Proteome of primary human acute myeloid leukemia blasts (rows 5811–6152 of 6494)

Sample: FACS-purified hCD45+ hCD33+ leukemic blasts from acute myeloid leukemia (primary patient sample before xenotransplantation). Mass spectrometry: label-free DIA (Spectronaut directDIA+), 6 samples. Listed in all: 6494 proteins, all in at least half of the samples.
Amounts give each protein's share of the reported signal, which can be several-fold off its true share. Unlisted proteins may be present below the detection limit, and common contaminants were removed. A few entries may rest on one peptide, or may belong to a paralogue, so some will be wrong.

Rank	Gene name	Description	Amount (ppm)	Seen in
5811	ANKS1A	Ankyrin repeat and SAM domain-containing protein 1A	5.8	6/6
5812	DDX47	Probable ATP-dependent RNA helicase DDX47	5.8	6/6
5813	CTDSP1	Carboxy-terminal domain RNA polymerase II polypeptide A small phosphatase 1	5.8	3/6
5814	APPL1	DCC-interacting protein 13-alpha	5.8	6/6
5815	PIBF1	Progesterone-induced-blocking factor 1	5.8	5/6
5816	KIAA0930	Uncharacterized protein KIAA0930	5.8	6/6
5817	PNPLA4	Patatin-like phospholipase domain-containing protein 4	5.7	6/6
5818	TACC1	Transforming acidic coiled-coil-containing protein 1	5.7	6/6
5819	MTR	Methionine synthase	5.7	6/6
5820	CBR3	Carbonyl reductase [NADPH] 3	5.7	4/6
5821	FOS	Protein c-Fos	5.7	4/6
5822	SUCNR1	Succinate receptor 1	5.7	4/6
5823	NSD1	Histone-lysine N-methyltransferase, H3 lysine-36 specific	5.7	6/6
5824	ME1	NADP-dependent malic enzyme	5.7	6/6
5825	NGDN	Neuroguidin	5.7	6/6
5826	UXS1	UDP-glucuronic acid decarboxylase 1	5.7	6/6
5827	PLAUR	Urokinase plasminogen activator surface receptor	5.6	5/6
5828	UNC93B1	Protein unc-93 homolog B1	5.6	6/6
5829	GPT2	Alanine aminotransferase 2	5.6	5/6
5830	CA1	Carbonic anhydrase 1	5.6	4/6
5831	TMEM230	Transmembrane protein 230	5.6	6/6
5832	MYH11	Myosin-11	5.6	6/6
5833	ATG16L1	Autophagy-related protein 16-1	5.6	6/6
5834	USP13	Ubiquitin carboxyl-terminal hydrolase 13	5.6	6/6
5835	C1orf52	UPF0690 protein C1orf52	5.6	6/6
5836	NPM2	Nucleoplasmin-2	5.6	6/6
5837	ITGB1BP1	Integrin beta-1-binding protein 1	5.6	4/6
5838	PAK4	Serine/threonine-protein kinase PAK 4	5.5	4/6
5839	RLF	Zinc finger protein Rlf	5.5	6/6
5840	RETN	Resistin	5.5	5/6
5841	MTFP1	Mitochondrial fission process protein 1	5.5	6/6
5842	MICALL2	MICAL-like protein 2	5.5	4/6
5843	USP20	Ubiquitin carboxyl-terminal hydrolase 20	5.5	6/6
5844	VPS26B	Vacuolar protein sorting-associated protein 26B	5.5	6/6
5845	CNNM3	Metal transporter CNNM3	5.5	6/6
5846	ESRRA	Steroid hormone receptor ERR1	5.5	6/6
5847	MED20	Mediator of RNA polymerase II transcription subunit 20	5.5	6/6
5848	PALLD	Palladin	5.5	3/6
5849	LIAS	Lipoyl synthase, mitochondrial	5.5	5/6
5850	STBD1	Starch-binding domain-containing protein 1	5.5	6/6
5851	ZNF511	Zinc finger protein 511	5.5	6/6
5852	IKBKE	Inhibitor of nuclear factor kappa-B kinase subunit epsilon	5.4	6/6
5853	TLR1	Toll-like receptor 1	5.4	4/6
5854	SLC39A14	Metal cation symporter ZIP14	5.4	5/6
5855	TSC1	Hamartin	5.4	6/6
5856	ATP5F1E/ATP5F1EP2	ATP synthase F(1) complex subunit epsilon, mitochondrial	5.4	6/6
5857	GNPNAT1	Glucosamine 6-phosphate N-acetyltransferase	5.4	5/6
5858	ELL	RNA polymerase II elongation factor ELL	5.4	6/6
5859	CBX2	Chromobox protein homolog 2	5.4	6/6
5860	WBP11	WW domain-binding protein 11	5.4	6/6
5861	MVB12B	Multivesicular body subunit 12B	5.4	6/6
5862	BZW2	eIF5-mimic protein 1	5.4	6/6
5863	SIRPA	Tyrosine-protein phosphatase non-receptor type substrate 1	5.4	5/6
5864	CNOT1	CCR4-NOT transcription complex subunit 1	5.4	6/6
5865	CHAF1A	Chromatin assembly factor 1 subunit A	5.4	6/6
5866	CDKN1B	Cyclin-dependent kinase inhibitor 1B	5.4	5/6
5867	BASP1	Brain acid soluble protein 1	5.4	4/6
5868	TMEM208	Transmembrane protein 208	5.3	6/6
5869	HECA	Headcase protein homolog	5.3	6/6
5870	ADO	2-aminoethanethiol dioxygenase	5.3	6/6
5871	SPATA13	Spermatogenesis-associated protein 13	5.3	6/6
5872	IGSF6	Immunoglobulin superfamily member 6	5.3	3/6
5873	FBXO21	F-box only protein 21	5.3	6/6
5874	LRRK1	Leucine-rich repeat serine/threonine-protein kinase 1	5.3	6/6
5875	TOX4	TOX high mobility group box family member 4	5.3	6/6
5876	CDC42BPB	Serine/threonine-protein kinase MRCK beta	5.3	4/6
5877	PIAS4	E3 SUMO-protein ligase PIAS4	5.3	6/6
5878	R3HCC1L	Coiled-coil domain-containing protein R3HCC1L	5.3	5/6
5879	ZC3H12D	Probable ribonuclease ZC3H12D	5.3	4/6
5880	HYCC1	Hyccin	5.3	6/6
5881	PIGQ	Phosphatidylinositol N-acetylglucosaminyltransferase subunit Q	5.3	6/6
5882	SP140L	Nuclear body protein SP140-like protein	5.3	6/6
5883	NOTCH2	Neurogenic locus notch homolog protein 2	5.3	6/6
5884	CCDC61	Centrosomal protein CCDC61	5.3	3/6
5885	DOP1A	Protein DOP1A	5.2	4/6
5886	SLC2A1	Solute carrier family 2, facilitated glucose transporter member 1	5.2	5/6
5887	Hoxb6	Homeobox protein Hox-B6	5.2	5/6
5888	ZSCAN26	Zinc finger and SCAN domain-containing protein 26	5.2	6/6
5889	KIF2A	Kinesin-like protein KIF2A	5.2	6/6
5890	SYNJ1	Synaptojanin-1	5.2	5/6
5891	CPM	Carboxypeptidase M	5.2	3/6
5892	MYH10	Myosin-10	5.2	4/6
5893	KIAA0513	Uncharacterized protein KIAA0513	5.2	4/6
5894	TAPT1	Transmembrane anterior posterior transformation protein 1 homolog	5.2	6/6
5895	INO80D	INO80 complex subunit D	5.2	5/6
5896	NANP	N-acylneuraminate-9-phosphatase	5.2	5/6
5897	EIF4EBP2	Eukaryotic translation initiation factor 4E-binding protein 2	5.2	6/6
5898	ZNHIT2	Zinc finger HIT domain-containing protein 2	5.2	4/6
5899	MTMR2	Phosphatidylinositol-3,5-bisphosphate 3-phosphatase MTMR2	5.2	6/6
5900	HAX1	HCLS1-associated protein X-1	5.2	6/6
5901	ATG2A	Autophagy-related protein 2 homolog A	5.2	6/6
5902	HS2ST1	Heparan sulfate 2-O-sulfotransferase 1	5.2	6/6
5903	PLCD1	1-phosphatidylinositol 4,5-bisphosphate phosphodiesterase delta-1	5.2	5/6
5904	MT-CO1	Cytochrome c oxidase subunit 1	5.1	6/6
5905	SUFU	Suppressor of fused homolog	5.1	6/6
5906	NCKIPSD	NCK-interacting protein with SH3 domain	5.1	6/6
5907	NUF2	Kinetochore protein Nuf2	5.1	3/6
5908	MAP3K8	Mitogen-activated protein kinase kinase kinase 8	5.1	5/6
5909	PRKACA	cAMP-dependent protein kinase catalytic subunit alpha	5.1	6/6
5910	OPLAH	5-oxoprolinase	5.1	5/6
5911	TOM1L2	TOM1-like protein 2	5	3/6
5912	STUB1	E3 ubiquitin-protein ligase CHIP	5	6/6
5913	NUDT12	NAD-capped RNA hydrolase NUDT12	5	3/6
5914	TBCA	Tubulin-specific chaperone A	5	6/6
5915	AGGF1	Angiogenic factor with G patch and FHA domains 1	5	6/6
5916	LMF1	Lipase maturation factor 1	5	6/6
5917	Usp38	Ubiquitin carboxyl-terminal hydrolase 38	5	6/6
5918	DGAT1	Diacylglycerol O-acyltransferase 1	5	6/6
5919	APOL2	Apolipoprotein L2	5	6/6
5920	IRS2	Insulin receptor substrate 2	5	3/6
5921	ADARB1	Double-stranded RNA-specific editase 1	5	6/6
5922	ZMYND11	Zinc finger MYND domain-containing protein 11	5	6/6
5923	PLXNC1	Plexin-C1	4.9	4/6
5924	Slc38a1	Sodium-coupled neutral amino acid symporter 1	4.9	4/6
5925	IFT74	Intraflagellar transport protein 74 homolog	4.9	6/6
5926	SLC38A5	Sodium-coupled neutral amino acid transporter 5	4.9	3/6
5927	Atn1	Atrophin-1	4.9	5/6
5928	EHBP1	EH domain-binding protein 1	4.9	6/6
5929	TIFA	TRAF-interacting protein with FHA domain-containing protein A	4.9	3/6
5930	RHBDD2	Rhomboid domain-containing protein 2	4.9	6/6
5931	CDC45	Cell division control protein 45 homolog	4.9	4/6
5932	C2orf69	Mitochondrial protein C2orf69	4.9	5/6
5933	ZFPL1	Zinc finger protein-like 1	4.9	3/6
5934	HDAC1	Histone deacetylase 1	4.9	6/6
5935	ARID3A	AT-rich interactive domain-containing protein 3A	4.8	6/6
5936	KIF2C	Kinesin-like protein KIF2C	4.8	4/6
5937	F11	Coagulation factor XI	4.8	5/6
5938	GBP5	Guanylate-binding protein 5	4.8	6/6
5939	ZBED5	Zinc finger BED domain-containing protein 5	4.8	5/6
5940	NFIX	Nuclear factor 1 X-type	4.8	6/6
5941	TXLNA	Alpha-taxilin	4.8	6/6
5942	CMTR2	Cap-specific mRNA (nucleoside-2'-O-)-methyltransferase 2	4.8	6/6
5943	Arhgef10l	Rho guanine nucleotide exchange factor 10-like protein	4.8	3/6
5944	KDM3A	Lysine-specific demethylase 3A	4.8	6/6
5945	ARG1	Arginase-1	4.8	3/6
5946	STK25	Serine/threonine-protein kinase 25	4.8	6/6
5947	EAF2	ELL-associated factor 2	4.8	4/6
5948	SMG6	Telomerase-binding protein EST1A	4.8	6/6
5949	TMEM106B	Transmembrane protein 106B	4.8	6/6
5950	DXO	Decapping and exoribonuclease protein	4.8	5/6
5951	MAP3K3	Mitogen-activated protein kinase kinase kinase 3	4.7	4/6
5952	TIMELESS	Protein timeless homolog	4.7	6/6
5953	RFX3	Transcription factor RFX3	4.7	6/6
5954	RRP15	RRP15-like protein	4.7	6/6
5955	HLTF	Helicase-like transcription factor	4.7	5/6
5956	SLC25A42	Mitochondrial coenzyme A transporter SLC25A42	4.7	6/6
5957	SOWAHD	Ankyrin repeat domain-containing protein SOWAHD	4.7	3/6
5958	CHN2	Beta-chimaerin	4.7	5/6
5959	ITFG2	KICSTOR complex protein ITFG2	4.7	6/6
5960	CHEK1	Serine/threonine-protein kinase Chk1	4.7	5/6
5961	CCDC82	Coiled-coil domain-containing protein 82	4.7	5/6
5962	C1QB	Complement C1q subcomponent subunit B	4.7	3/6
5963	PALM2AKAP2	PALM2-AKAP2 fusion protein	4.7	5/6
5964	NFX1	Transcriptional repressor NF-X1	4.6	6/6
5965	TRAPPC14	Trafficking protein particle complex subunit 14	4.6	4/6
5966	KLF13	Krueppel-like factor 13	4.6	4/6
5967	JPT1	Jupiter microtubule associated homolog 1	4.6	6/6
5968	RAD54L2	Helicase ARIP4	4.6	6/6
5969	RPS4Y1	Small ribosomal subunit protein eS4, Y isoform 1	4.6	3/6
5970	TPPP	Tubulin polymerization-promoting protein	4.6	3/6
5971	PTGS2	Prostaglandin G/H synthase 2	4.6	3/6
5972	NEK3	Serine/threonine-protein kinase Nek3	4.5	6/6
5973	EIF4ENIF1	Eukaryotic translation initiation factor 4E transporter	4.5	6/6
5974	CEP78	Centrosomal protein of 78 kDa	4.5	4/6
5975	SNX30	Sorting nexin-30	4.5	5/6
5976	ZNF316	Zinc finger protein 316	4.5	5/6
5977	BLOC1S4	Biogenesis of lysosome-related organelles complex 1 subunit 4	4.5	6/6
5978	RILP	Rab-interacting lysosomal protein	4.5	4/6
5979	MRTFA	Myocardin-related transcription factor A	4.5	6/6
5980	COA7	Cytochrome c oxidase assembly factor 7	4.5	6/6
5981	TCEAL3	Transcription elongation factor A protein-like 3	4.5	6/6
5982	TFR2	Transferrin receptor protein 2	4.5	4/6
5983	UCK2	Uridine-cytidine kinase 2	4.5	6/6
5984	TUBGCP5	Gamma-tubulin complex component 5	4.5	6/6
5985	MIB1	E3 ubiquitin-protein ligase MIB1	4.5	6/6
5986	HDAC7	Histone deacetylase 7	4.5	4/6
5987	NBEA	Neurobeachin	4.5	4/6
5988	ZC3H6	Zinc finger CCCH domain-containing protein 6	4.5	6/6
5989	TBCEL	Tubulin-specific chaperone cofactor E-like protein	4.4	6/6
5990	CETN3	Centrin-3	4.4	6/6
5991	IBTK	Inhibitor of Bruton tyrosine kinase	4.4	5/6
5992	TRIM27	Zinc finger protein RFP	4.4	6/6
5993	APLP2	Amyloid beta precursor like protein 2	4.4	5/6
5994	MRPL30	Large ribosomal subunit protein uL30m	4.4	6/6
5995	FYN	Tyrosine-protein kinase Fyn	4.4	4/6
5996	CD300E	CMRF35-like molecule 2	4.4	3/6
5997	ZNF770	Zinc finger protein 770	4.4	6/6
5998	TOR1AIP2	Torsin-1A-interacting protein 2	4.4	6/6
5999	SNAP23	Synaptosomal-associated protein 23	4.4	6/6
6000	PPFIBP1	Liprin-beta-1	4.3	6/6
6001	TFAP4	Transcription factor AP-4	4.3	6/6
6002	TMEM115	Transmembrane protein 115	4.3	3/6
6003	XAF1	XIAP-associated factor 1	4.3	4/6
6004	PLSCR1	Phospholipid scramblase 1	4.3	6/6
6005	TTC39C	Tetratricopeptide repeat protein 39C	4.3	6/6
6006	CDK5RAP1	Mitochondrial tRNA methylthiotransferase CDK5RAP1	4.3	6/6
6007	LIMK2	LIM domain kinase 2	4.3	6/6
6008	PWWP2B	PWWP domain-containing protein 2B	4.3	6/6
6009	DDHD2	Triacylglycerol hydrolase DDHD2	4.3	6/6
6010	DENND11	DENN domain-containing protein 11	4.2	6/6
6011	MYLK	Myosin light chain kinase, smooth muscle	4.2	6/6
6012	CRELD2	Protein disulfide isomerase CRELD2	4.2	5/6
6013	SAP18	Histone deacetylase complex subunit SAP18	4.2	5/6
6014	FLCN	Folliculin	4.2	6/6
6015	GSDME	Gasdermin-E	4.2	3/6
6016	ING5	Inhibitor of growth protein 5	4.2	6/6
6017	HERC2	E3 ubiquitin-protein ligase HERC2	4.2	6/6
6018	TOPBP1	DNA topoisomerase 2-binding protein 1	4.2	6/6
6019	TNKS1BP1	182 kDa tankyrase-1-binding protein	4.2	6/6
6020	TARBP2	RISC-loading complex subunit TARBP2	4.2	6/6
6021	MEFV	Pyrin	4.2	5/6
6022	KPTN	KICSTOR complex protein kaptin	4.2	6/6
6023	NEMP1	Nuclear envelope integral membrane protein 1	4.2	6/6
6024	FOXJ2	Forkhead box protein J2	4.2	6/6
6025	CNOT10	CCR4-NOT transcription complex subunit 10	4.2	6/6
6026	Sinhcaf	SIN3-HDAC complex-associated factor	4.2	6/6
6027	ANAPC5	Anaphase-promoting complex subunit 5	4.1	6/6
6028	YJU2B	Probable splicing factor YJU2B	4.1	6/6
6029	MKRN2	E3 ubiquitin-protein ligase makorin-2	4.1	5/6
6030	LIN37	Protein lin-37 homolog	4.1	6/6
6031	TRIO	Triple functional domain protein	4.1	6/6
6032	CEP152	Centrosomal protein of 152 kDa	4.1	5/6
6033	KLHDC4	Kelch domain-containing protein 4	4.1	5/6
6034	FBXO6	F-box only protein 6	4.1	6/6
6035	ZNF330	Zinc finger protein 330	4.1	6/6
6036	CMPK1	UMP-CMP kinase	4.1	6/6
6037	MTERF1	Transcription termination factor 1, mitochondrial	4.1	4/6
6038	HDDC3	Guanosine-3',5'-bis(diphosphate) 3'-pyrophosphohydrolase MESH1	4.1	6/6
6039	LASP1	LIM and SH3 domain protein 1	4.1	6/6
6040	PRR12	Proline-rich protein 12	4.1	6/6
6041	P2RX1	P2X purinoceptor 1	4.1	6/6
6042	WWOX	WW domain-containing oxidoreductase	4.1	5/6
6043	LRRK2	Leucine-rich repeat serine/threonine-protein kinase 2	4.1	3/6
6044	PTMA	Prothymosin alpha	4	6/6
6045	ABL2	Tyrosine-protein kinase ABL2	4	6/6
6046	SH2B1	SH2B adapter protein 1	4	5/6
6047	JADE2	E3 ubiquitin-protein ligase Jade-2	4	6/6
6048	SIGLEC5	Sialic acid-binding Ig-like lectin 5	4	6/6
6049	SIRPB2	Signal-regulatory protein beta-2	4	3/6
6050	HNRNPLL	Heterogeneous nuclear ribonucleoprotein L-like	4	5/6
6051	TANK	TRAF family member-associated NF-kappa-B activator	4	5/6
6052	ELAC1	Zinc phosphodiesterase ELAC protein 1	4	6/6
6053	CD69	Early activation antigen CD69	4	4/6
6054	ZBTB33	Transcriptional regulator Kaiso	4	6/6
6055	KIF11	Kinesin-like protein KIF11	4	5/6
6056	DDX19A	ATP-dependent RNA helicase DDX19A	4	6/6
6057	C5orf24	UPF0461 protein C5orf24	4	6/6
6058	SMG7	Nonsense-mediated mRNA decay factor SMG7	4	6/6
6059	NDE1	Nuclear distribution protein nudE homolog 1	3.9	6/6
6060	NSRP1	Nuclear speckle splicing regulatory protein 1	3.9	6/6
6061	KIF3B	Kinesin-like protein KIF3B	3.9	6/6
6062	DLGAP5	Disks large-associated protein 5	3.9	3/6
6063	SATB1	DNA-binding protein SATB1	3.9	6/6
6064	AP5S1	AP-5 complex subunit sigma-1	3.9	5/6
6065	GGA3	ADP-ribosylation factor-binding protein GGA3	3.9	6/6
6066	CEP89	Centrosomal protein of 89 kDa	3.9	5/6
6067	KIFC1	Kinesin-like protein KIFC1	3.9	5/6
6068	AASDH	Beta-alanine-activating enzyme	3.9	5/6
6069	MMP8	Neutrophil collagenase	3.9	3/6
6070	SRCIN1	SRC kinase signaling inhibitor 1	3.9	3/6
6071	CENPO	Centromere protein O	3.9	6/6
6072	DIP2A	Disco-interacting protein 2 homolog A	3.9	6/6
6073	OASL	2'-5'-oligoadenylate synthase-like protein	3.9	4/6
6074	SPRYD3	SPRY domain-containing protein 3	3.8	6/6
6075	CTDSPL2	CTD small phosphatase-like protein 2	3.8	6/6
6076	PTDSS1	Phosphatidylserine synthase 1	3.8	6/6
6077	GCC1	GRIP and coiled-coil domain-containing protein 1	3.8	5/6
6078	MINDY3	Ubiquitin carboxyl-terminal hydrolase MINDY-3	3.8	4/6
6079	CSNK1G3	Casein kinase I isoform gamma-3	3.8	6/6
6080	INPP5A	Inositol polyphosphate-5-phosphatase A	3.8	5/6
6081	CNOT4	CCR4-NOT transcription complex subunit 4	3.8	6/6
6082	SLC29A1	Equilibrative nucleoside transporter 1	3.8	6/6
6083	TRAF3IP1	TRAF3-interacting protein 1	3.8	4/6
6084	ZZZ3	ZZ-type zinc finger-containing protein 3	3.8	6/6
6085	GEMIN2	Gem-associated protein 2	3.8	6/6
6086	DGKG	Diacylglycerol kinase gamma	3.8	4/6
6087	SIGLEC12	Sialic acid-binding Ig-like lectin 12	3.8	4/6
6088	TCF3	Transcription factor E2-alpha	3.8	6/6
6089	DCP1A	mRNA-decapping enzyme 1A	3.8	6/6
6090	C6orf136	Uncharacterized protein C6orf136	3.8	5/6
6091	LIN54	Protein lin-54 homolog	3.8	6/6
6092	SCAP	Sterol regulatory element-binding protein cleavage-activating protein	3.7	6/6
6093	FAM204A	Protein FAM204A	3.7	6/6
6094	ZBTB48	Zinc finger and BTB domain-containing protein 48	3.7	4/6
6095	CEPT1	Choline/ethanolaminephosphotransferase 1	3.7	6/6
6096	USP28	Ubiquitin carboxyl-terminal hydrolase 28	3.7	5/6
6097	MGAM	Maltase-glucoamylase	3.7	4/6
6098	ZNF106	Zinc finger protein 106	3.7	6/6
6099	IRF8	Interferon regulatory factor 8	3.7	3/6
6100	CEACAM6	Cell adhesion molecule CEACAM6	3.7	3/6
6101	SLC39A3	Zinc transporter ZIP3	3.7	6/6
6102	ZNF174	Zinc finger protein 174	3.6	6/6
6103	ABHD6	Monoacylglycerol lipase ABHD6	3.6	4/6
6104	FER	Tyrosine-protein kinase Fer	3.6	5/6
6105	TPCN2	Two pore channel protein 2	3.6	4/6
6106	LDLRAP1	Low density lipoprotein receptor adapter protein 1	3.6	3/6
6107	DENR	Density-regulated protein	3.6	6/6
6108	CCNT1	Cyclin-T1	3.6	6/6
6109	EHD3	EH domain-containing protein 3	3.6	6/6
6110	MTMR3	Phosphatidylinositol-3,5-bisphosphate 3-phosphatase MTMR3	3.6	6/6
6111	CLPTM1	Putative lipid scramblase CLPTM1	3.6	6/6
6112	POLK	DNA polymerase kappa	3.6	6/6
6113	LZIC	Protein LZIC	3.6	6/6
6114	TTYH3	Protein tweety homolog 3	3.6	3/6
6115	KHNYN	Protein KHNYN	3.5	6/6
6116	MAPK7	Mitogen-activated protein kinase 7	3.5	4/6
6117	MFGE8	Lactadherin	3.5	3/6
6118	TYSND1	Peroxisomal leader peptide-processing protease	3.5	6/6
6119	SETD2	Histone-lysine N-methyltransferase SETD2	3.5	6/6
6120	AKAP1	A-kinase anchor protein 1, mitochondrial	3.5	6/6
6121	NCDN	Neurochondrin	3.5	6/6
6122	MLC1	Membrane protein MLC1	3.5	5/6
6123	NCAPH2	Condensin-2 complex subunit H2	3.5	6/6
6124	KDM2B	Lysine-specific demethylase 2B	3.5	6/6
6125	CEP43	Centrosomal protein 43	3.5	5/6
6126	MMRN1	Multimerin-1	3.4	4/6
6127	KIT	Mast/stem cell growth factor receptor Kit	3.4	6/6
6128	ABHD3	Phospholipase ABHD3	3.4	4/6
6129	ARID5A	AT-rich interactive domain-containing protein 5A	3.4	6/6
6130	RAB8A	Ras-related protein Rab-8A	3.4	5/6
6131	PDK4	[Pyruvate dehydrogenase (acetyl-transferring)] kinase isozyme 4, mitochondrial	3.4	3/6
6132	TLK2	Serine/threonine-protein kinase tousled-like 2	3.4	4/6
6133	NCOA6	Nuclear receptor coactivator 6	3.4	6/6
6134	FANCD2	Fanconi anemia group D2 protein	3.4	6/6
6135	CHRAC1	Chromatin accessibility complex protein 1	3.4	3/6
6136	TNFAIP8L1	Tumor necrosis factor alpha-induced protein 8-like protein 1	3.4	3/6
6137	CCNT2	Cyclin-T2	3.4	6/6
6138	BNIP3L	BCL2/adenovirus E1B 19 kDa protein-interacting protein 3-like	3.4	6/6
6139	KMO	Kynurenine 3-monooxygenase	3.4	3/6
6140	NEU3	Sialidase-3	3.4	3/6
6141	RNLS	Renalase	3.4	6/6
6142	BNIP2	BCL2/adenovirus E1B 19 kDa protein-interacting protein 2	3.4	6/6
6143	TRIP6	Thyroid receptor-interacting protein 6	3.4	3/6
6144	RCHY1	RING finger and CHY zinc finger domain-containing protein 1	3.3	6/6
6145	PEX14	Peroxisomal membrane protein PEX14	3.3	6/6
6146	ICE1	Little elongation complex subunit 1	3.3	6/6
6147	ANKRD16	Ankyrin repeat domain-containing protein 16	3.3	5/6
6148	SMPD2	Sphingomyelin phosphodiesterase 2	3.3	5/6
6149	CLK3	Dual specificity protein kinase CLK3	3.3	5/6
6150	UNK	RING finger protein unkempt homolog	3.3	6/6
6151	CBX4	E3 SUMO-protein ligase CBX4	3.3	6/6
6152	COMMD8	COMM domain-containing protein 8	3.3	5/6